**50S ribosomal protein l19 (RHTO_06981), Rhodotorula toruloides [M7WTL5]**

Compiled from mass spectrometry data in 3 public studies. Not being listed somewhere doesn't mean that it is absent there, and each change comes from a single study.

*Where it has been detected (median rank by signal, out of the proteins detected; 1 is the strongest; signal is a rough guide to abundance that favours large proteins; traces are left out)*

• cultured cells [#690 of 2800 (3 studies, 410 to 1800)]

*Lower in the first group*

• 120 h stationary phase vs 48 h exponential phase, in Rhodotorula toruloides cells grown on xylose in batch bioreactors: 2.2-fold (n=3)
• 168 h late stationary phase vs 48 h exponential phase, in Rhodotorula toruloides cells grown on xylose in batch bioreactors: 1.9-fold (n=3)